## Drosophila melanogaster stac, Protein unc-13 homolog 4B

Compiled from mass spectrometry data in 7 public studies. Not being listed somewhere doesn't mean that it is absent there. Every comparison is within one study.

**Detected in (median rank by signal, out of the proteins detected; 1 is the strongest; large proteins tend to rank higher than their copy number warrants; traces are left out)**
* S2R+ cells | no. 280 of 4200 (1 study)
* prepupa | no. 770 of 6900 (1 study)
* head | no. 2200 of 5800 (2 studies, 1300 to 3200)
* larva | no. 2100 of 5100 (2 studies, 800 to 3400)
* flight muscle | no. 1400 of 2200 (1 study)

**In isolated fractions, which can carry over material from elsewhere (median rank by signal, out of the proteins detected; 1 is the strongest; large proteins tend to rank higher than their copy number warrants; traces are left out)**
* S2 cells, lipid droplets | no. 450 of 4100 (1 study)

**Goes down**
* Fl(2)d knockdown vs lacZ control knockdown, in Drosophila S2R+ cells: 1.7× (n=4)